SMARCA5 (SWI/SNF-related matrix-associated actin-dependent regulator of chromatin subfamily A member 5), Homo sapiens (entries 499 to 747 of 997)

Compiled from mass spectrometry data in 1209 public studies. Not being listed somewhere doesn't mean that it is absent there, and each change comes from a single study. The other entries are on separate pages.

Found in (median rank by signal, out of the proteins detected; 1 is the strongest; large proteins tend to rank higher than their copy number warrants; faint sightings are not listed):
iPSC-derived astrocytes	no. 1600 of 6800 (3 studies, 840 to 2800)
pancreatic stroma	no. 1500 of 5300 (1 study)
vertebra	no. 1500 of 5700 (1 study)
lung tumor	no. 1400 of 4700 (5 studies, 1200 to 3000)
synovial membrane	no. 1700 of 7000 (1 study)
oral squamous cell carcinoma	no. 1400 of 4600 (1 study)
umbilical vein endothelial cells	no. 1500 of 5600 (4 studies, 1000 to 2100)
LN-18 cells	no. 980 of 2300 (1 study)
MRC-5 cells (Homo sapiens with Simian adenovirus Y25 with Severe acute respiratory syndrome coronavirus 2)	no. 1600 of 5900 (1 study)
placental villi (Homo sapiens with Zika virus)	no. 1200 of 3200 (1 study)
NUGC cells	no. 990 of 2200 (1 study)
SW1463 cells	no. 1900 of 8600 (1 study)
NCI-H2030 cells	no. 1600 of 5600 (2 studies, 1500 to 1600)
placental villi	no. 1200 of 3200 (1 study)
SK-MEL-239 cells	no. 1400 of 4700 (1 study)
LGG275 astrocytoma cells	no. 1500 of 5300 (1 study)
EA.hy926 cells	no. 1900 of 7900 (2 studies, 1100 to 2700)
pancreatic tumor	no. 1900 of 7600 (3 studies, 1400 to 2000)
differentiated SH-SY5Y cells	no. 780 of 1300 (1 study)
HK-2 cells	no. 1500 of 4600 (2 studies, 940 to 2000)
colon organoids	no. 1600 of 5400 (2 studies, 1300 to 1900)
iPSC-derived macrophages	no. 1600 of 5300 (3 studies, 1300 to 2300)
honeycomb cyst airway	no. 1300 of 3500 (1 study)
bone marrow leukemic blasts	no. 1000 of 2200 (1 study)
hepatic stellate cells	no. 1800 of 6400 (1 study)
small airway	no. 1100 of 2600 (1 study)
DAOY cells	no. 1700 of 5900 (2 studies, 1400 to 2000)
HT-1080 cells	no. 1600 of 5000 (5 studies, 390 to 2400)
Capan-2 cells	no. 1100 of 2400 (3 studies, 560 to 1500)
brain	no. 1700 of 5700 (2 studies, 1400 to 1900)
teratoma	no. 1300 of 3400 (1 study)
HFE cells	no. 920 of 1700 (1 study)
OMM2.5 cells	no. 1300 of 3400 (1 study)
nasal mucosa	no. 1400 of 4000 (1 study)
colorectal tumor	no. 1400 of 4000 (5 studies, 1300 to 2600)
A431/CCKBR cells	no. 1300 of 3500 (1 study)
skull bone marrow	no. 1500 of 4300 (1 study)
keratinocytes	no. 1500 of 4200 (5 studies, 1200 to 2400)
exocrine pancreas parenchyma	no. 1800 of 5900 (1 study)
UPMM2 cells	no. 1300 of 3000 (1 study)
ECRF24 cells	no. 1300 of 3300 (1 study)
iPSC-derived endothelial cells	no. 1900 of 6700 (1 study)
thyroid gland	no. 1500 of 4100 (2 studies, 1400 to 1600)
prefrontal cortex	no. 2200 of 8500 (1 study)
monocyte-derived macrophages	no. 1700 of 5000 (6 studies, 1100 to 2900)
SNU-423 cells	no. 1900 of 6600 (1 study)
A549-ACE2 cells (Homo sapiens with Severe acute respiratory syndrome-related coronavirus)	no. 1800 of 5700 (1 study)
nasal epithelium ALI culture	no. 1600 of 4300 (1 study)
cancer-associated fibroblasts	no. 2000 of 6700 (2 studies, 1500 to 2400)
trophectoderm stem cells	no. 1300 of 3000 (1 study)
SUIT-2 cells	no. 1100 of 2300 (2 studies, 970 to 1300)
temporal cortex	no. 1800 of 5300 (1 study)
tonsil	no. 1700 of 5000 (1 study)
UMRC-2 cells	no. 1200 of 2400 (1 study)
articular chondrocytes	no. 2100 of 7200 (1 study)
skin	no. 1700 of 4700 (5 studies, 1500 to 2300)
macrophages	no. 1500 of 3600 (2 studies, 1300 to 1700)
patient-derived tumoroids	no. 2000 of 6600 (1 study)
HPDE cells	no. 1200 of 2500 (1 study)
HPAC cells	no. 1200 of 2400 (3 studies, 660 to 1300)
intestinal epithelial cell monolayers	no. 1800 of 5500 (1 study)
pancreatic islets	no. 1700 of 4700 (3 studies, 1100 to 2200)
brain endothelial cells	no. 2300 of 8500 (1 study)
nasal epithelium ALI culture (Homo sapiens with Severe acute respiratory syndrome coronavirus 2)	no. 1600 of 4300 (1 study)
ileum	no. 1500 of 3500 (1 study)
NCI-H292 cells	no. 1900 of 6000 (1 study)
melanoma	no. 2100 of 7300 (3 studies, 1200 to 3200)
organotypic epidermis	no. 2000 of 6700 (1 study)
skull	no. 1600 of 4200 (2 studies, 1500 to 1800)
BT40 cells	no. 1700 of 4600 (1 study)
SU-DIPGXIII cells	no. 1300 of 2600 (1 study)
colon	no. 1700 of 4400 (5 studies, 1200 to 2700)
iPSC-derived myoblasts	no. 1900 of 5700 (1 study)
gastric tumor tissue immune cells	no. 1000 of 1600 (1 study)
glioblastoma primary cells	no. 1400 of 3200 (1 study)
aortic endothelial cells	no. 2400 of 8600 (1 study)
3D bone model	no. 1500 of 3300 (1 study)
intracellular in epithelial cells (Pseudomonas aeruginosa with Homo sapiens)	no. 1700 of 4200 (1 study)
RPE1 cells	no. 1600 of 3800 (4 studies, 1100 to 2100)
HGEK-16 gingival keratinocytes	no. 1400 of 3100 (1 study)
BeWo b30 cells	no. 1600 of 4000 (1 study)
IMR-90 cells	no. 2200 of 7500 (1 study)
KM12C cells	no. 2100 of 6800 (1 study)
internal thoracic artery endothelial cells	no. 1400 of 3000 (1 study)
anterior lens capsule	no. 1900 of 5500 (1 study)
ascending colon	no. 1300 of 2300 (1 study)
cardiac organoids	no. 1900 of 5000 (2 studies, 1700 to 2000)
H1299 cells	no. 2300 of 7300 (3 studies, 1400 to 2400)
bronchial epithelial cells (Homo sapiens with Severe acute respiratory syndrome coronavirus 2)	no. 2000 of 5400 (1 study)
lung endothelial cells	no. 2500 of 8500 (1 study)
epidermal keratinocytes	no. 1600 of 3400 (2 studies, 1100 to 2000)
skin fibroblasts	no. 1800 of 4400 (7 studies, 460 to 4300)
prostate cancer organoids	no. 2300 of 7100 (1 study)
bronchial epithelial cells (Homo sapiens with Severe acute respiratory syndrome-related coronavirus)	no. 2000 of 5400 (1 study)
H226 cells	no. 1500 of 3100 (1 study)
exocrine pancreas	no. 2000 of 5800 (2 studies, 1700 to 2400)
colon mucosa	no. 1800 of 4200 (3 studies, 1600 to 2000)
kidney endothelial cells	no. 2500 of 8500 (1 study)
PL45 cells	no. 1400 of 2500 (1 study)
cardiac microtissues	no. 1400 of 2800 (1 study)
bronchial epithelial cells	no. 2000 of 5500 (1 study)
HGEK-16 gingival keratinocytes (Homo sapiens with Aggregatibacter aphrophilus with Aggregatibacter actinomycetemcomitans)	no. 1600 of 3300 (1 study)
hematopoietic stem cells	no. 1600 of 3500 (1 study)
NCI-H23 cells	no. 2000 of 5400 (2 studies, 1400 to 2600)
transplanted colon organoids	no. 1900 of 4700 (1 study)
head and neck squamous cell carcinoma tumor	no. 2700 of 9200 (1 study)
blastocyst	no. 2100 of 5800 (1 study)
kidney	no. 1900 of 4500 (3 studies, 1900 to 2700)
Huh7 xenograft tumor (Homo sapiens with Mus musculus)	no. 1900 of 4400 (1 study)
intestinal organoid monolayers (Homo sapiens with microbial community)	no. 2200 of 6300 (1 study)
H1975 cells	no. 1500 of 3000 (1 study)
differentiated neural progenitor cells	no. 2200 of 5900 (1 study)
kidney tubules	no. 2000 of 5000 (1 study)
pancreas	no. 2100 of 5400 (4 studies, 1100 to 2700)
dermal fibroblasts	no. 2200 of 5800 (7 studies, 1600 to 3700)
cholangiocytes	no. 2500 of 7500 (1 study)
HCT-15 cells	no. 2200 of 5900 (2 studies, 740 to 3700)
high-grade glioma	no. 1400 of 2300 (1 study)
liver	no. 2000 of 4900 (8 studies, middle half 1900 to 2200)
craniopharyngioma	no. 1800 of 3600 (1 study)
placenta barrier model	no. 2500 of 7000 (1 study)
imBMEP-A cells	no. 1800 of 3500 (1 study)
SGBS preadipocytes	no. 1500 of 2600 (1 study)
glioblastoma tumor	no. 1700 of 3100 (1 study)
epithelium overlying fibroblastic foci	no. 1500 of 2500 (1 study)
endometrium	no. 1900 of 4000 (1 study)
HGEK-16 gingival keratinocytes (Homo sapiens with Aggregatibacter aphrophilus)	no. 1800 of 3300 (1 study)
pheochromocytoma cells	no. 1900 of 3600 (1 study)
olfactory mucosa	no. 1800 of 3300 (1 study)
HCC1937 cells	no. 2000 of 4100 (1 study)
Huh-7 Lunet cells	no. 1600 of 2700 (1 study)
jejunal enteroids	no. 2600 of 6700 (1 study)
intestine	no. 1600 of 2600 (1 study)
lung	no. 1800 of 3400 (7 studies, 790 to 2100)
coronary artery smooth muscle cells	no. 1900 of 3800 (1 study)
QH cells	no. 1900 of 3500 (1 study)
Purkinje cells	no. 1800 of 3400 (1 study)
HGEK-16 gingival keratinocytes (Homo sapiens with Aggregatibacter actinomycetemcomitans)	no. 1800 of 3300 (1 study)
cardiac endothelial cells	no. 2900 of 8400 (1 study)
adipose tissue mast cells	no. 1700 of 3000 (1 study)
prostate tumor orthograft (Homo sapiens with Mus musculus)	no. 1700 of 3000 (1 study)
CFPAC-1 cells	no. 1500 of 2300 (1 study)
H1944 cells	no. 1600 of 2700 (1 study)
coronary artery endothelial cells	no. 2000 of 3900 (2 studies, 1500 to 2500)
adipose-derived stem cells	no. 1800 of 3100 (1 study)
endothelial colony forming cells	no. 2900 of 8300 (1 study)
synovial fibroblasts	no. 2500 of 6000 (1 study)
white matter	no. 2700 of 6900 (1 study)
monocyte-derived mature dendritic cells (Homo sapiens with Human alphaherpesvirus 1)	no. 2000 of 3900 (1 study)
monocyte-derived mature dendritic cells (Homo sapiens with Human alphaherpesvirus 2)	no. 2000 of 3900 (1 study)
lung microvascular endothelial cells	no. 2200 of 4600 (1 study)
bile duct	no. 2200 of 4600 (1 study)
Tig120 fibroblasts	no. 1900 of 3500 (1 study)
breast	no. 2700 of 6600 (2 studies, 530 to 4800)
KGN cells	no. 2100 of 4100 (3 studies, 1700 to 2400)
hepatic progenitor cells	no. 1900 of 3400 (1 study)
liver endothelial cells	no. 3100 of 8400 (1 study)
amniotic fluid cells	no. 1700 of 2700 (1 study)
skin mast cells	no. 1800 of 2900 (1 study)
HFF-1 cells	no. 2500 of 5400 (3 studies, 920 to 2500)
bone marrow mesenchymal stromal cells	no. 2300 of 4800 (2 studies, 2300 to 2400)
blood outgrowth endothelial cells	no. 3100 of 8300 (1 study)
microglia	no. 2900 of 7200 (1 study)
granulosa cells	no. 2300 of 4600 (3 studies, 1500 to 2300)
monocyte-derived mature dendritic cells	no. 2100 of 3900 (1 study)
colon submucosa/wall	no. 1900 of 3000 (1 study)
skin organoid epidermis	no. 2900 of 7100 (1 study)
limbal epithelial stem cells	no. 2200 of 4100 (1 study)
LX-2 cells	no. 3000 of 7300 (2 studies, 2300 to 3700)
stem cell-derived islets	no. 2400 of 4700 (1 study)
HepAD38 cells	no. 2400 of 4400 (1 study)
dentate gyrus	no. 2500 of 4900 (1 study)
SCC61 cells	no. 2100 of 3300 (1 study)
hippocampal graft (Homo sapiens with Mus musculus)	no. 3200 of 7600 (1 study)
meibomian gland carcinoma cells	no. 2300 of 3800 (1 study)
soleus muscle	no. 2900 of 5800 (1 study)
olfactory bulb	no. 2200 of 3300 (1 study)
liver spheroids	no. 2900 of 5900 (1 study)
mature monocyte-derived dendritic cells (Homo sapiens with human herpesvirus 1)	no. 2400 of 3800 (1 study)
colon goblet cells	no. 3200 of 6800 (1 study)
iPSC-derived midbrain dopaminergic neurons	no. 3200 of 6800 (2 studies, 2600 to 3900)
thoracic aorta	no. 3200 of 6800 (1 study)
dental pulp stem cells	no. 2600 of 4400 (1 study)
2-cell embryo	no. 3100 of 6100 (1 study)
MDA-MB-415 cells	no. 2500 of 4000 (1 study)
hepatocytes	no. 2900 of 5200 (2 studies)
mature monocyte-derived dendritic cells	no. 2500 of 3800 (1 study)
epidermis of skin equivalent	no. 2500 of 3700 (1 study)
subcutaneous adipose tissue	no. 2800 of 4800 (2 studies, 1800 to 3900)
HEK293A cells	no. 2700 of 4400 (1 study)
mature monocyte-derived dendritic cells (Homo sapiens with human herpesvirus 2)	no. 2600 of 3800 (1 study)
rectal cancer	no. 2600 of 4000 (1 study)
cerebellum	no. 2600 of 3700 (1 study)
sperm	no. 3400 of 6300 (2 studies, 1900 to 4900)
jejunal enterocytes	no. 3400 of 6200 (1 study)
occipital artery	no. 2800 of 4200 (1 study)
myocardium	no. 3400 of 6000 (1 study)
temporal artery	no. 2800 of 4200 (1 study)
myotubes	no. 3100 of 4800 (1 study)
choroid plexus organoids	no. 3500 of 6300 (1 study)
substantia nigra	no. 3300 of 5200 (1 study)
skeletal muscle	no. 3300 of 5100 (1 study)
jejunal mucosa	no. 3700 of 6400 (1 study)
urinary bladder	no. 3100 of 4600 (1 study)
hippocampus	no. 3300 of 4800 (1 study)
induced hepatocytes	no. 3700 of 5900 (1 study)
germinal vesicle oocytes	no. 4000 of 6000 (1 study)

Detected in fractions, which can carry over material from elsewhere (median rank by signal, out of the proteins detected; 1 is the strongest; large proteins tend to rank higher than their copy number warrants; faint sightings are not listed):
HEK293 cells, chromatin	no. 85 of 4500 (1 study)
KBM-7 cells, chromatin	no. 75 of 3200 (1 study)
Huh7 cells, nucleus	no. 89 of 4200 (1 study)
fibroblasts, nucleus (Homo sapiens with Murine respirovirus)	no. 150 of 6600 (1 study)
BV-173 cells, cell surface	no. 93 of 2500 (1 study)
kidney organoids, extracellular matrix	no. 130 of 3500 (1 study)
KOPN-8 cells, cell surface	no. 100 of 2100 (1 study)
fibroblasts, nucleus	no. 180 of 6600 (1 study)
RS4;11 cells, cell surface	no. 120 of 2600 (1 study)
BEL-1 cells, cell surface	no. 120 of 2300 (1 study)
SU-DHL-5 cells, chromatin	no. 160 of 3400 (1 study)
HAP1 cells, nucleus	no. 140 of 2400 (1 study)
ARH-77 cells, cell surface	no. 140 of 2500 (1 study)
engineered vascular tissue, ECM-enriched extract (guanidine)	no. 260 of 7800 (1 study)
U2OS cells, chromatin	no. 170 of 3100 (1 study)
HCT116 cells, nucleus	no. 170 of 3100 (4 studies, 91 to 320)
HL-60 cells, nucleus	no. 130 of 1600 (2 studies, 91 to 170)
SEM cells, cell surface	no. 160 of 2400 (1 study)
HEK293 cells, Sarkosyl-soluble fraction	no. 200 of 3300 (1 study)
HEK293T cells, microsomes	no. 280 of 6400 (1 study)
HEK293F cells, nucleus	no. 250 of 5100 (1 study)
SK-BR-3 cells, membranes	no. 180 of 2500 (1 study)
RPE1 cells, chromatin	no. 240 of 4600 (1 study)
Jurkat cells, nucleus	no. 160 of 1900 (1 study)
REH cells, cell surface	no. 180 of 2300 (1 study)
SUP-B15 cells, cell surface	no. 190 of 2300 (1 study)
REH cells, nucleus	no. 150 of 1400 (1 study)
HEK293 cells, polysome fractions 9-10	no. 220 of 2900 (1 study)
RPE-1 cells, cell-derived extracellular matrix	no. 140 of 1200 (1 study)
EBV B lymphoblastoid cells, cell surface	no. 220 of 2700 (1 study)
naive pluripotent stem cells, chromatin	no. 320 of 5600 (1 study)
iPSC-derived cortical neurons, insoluble fraction	no. 250 of 3200 (1 study)
fetal cortex cerebroids, insoluble extracellular matrix fraction	no. 230 of 2500 (1 study)
RPMI 8226 cells, cell surface	no. 250 of 2900 (2 studies, 210 to 290)
L363 cells, cell surface	no. 260 of 3000 (1 study)
HEK293 cells, polysome fractions 11-20	no. 240 of 2300 (1 study)
H1299 cells, nuclear inclusions	no. 290 of 3300 (1 study)
TOM-1 cells, cell surface	no. 260 of 2300 (1 study)
PNT2 cells, membranes	no. 310 of 3000 (1 study)
metastatic melanoma tissue, extracellular vesicles	no. 440 of 6000 (1 study)
glioblastoma cells, mitochondria-associated membranes	no. 500 of 7500 (1 study)
BEAS-2B cells, nucleus	no. 340 of 3600 (1 study)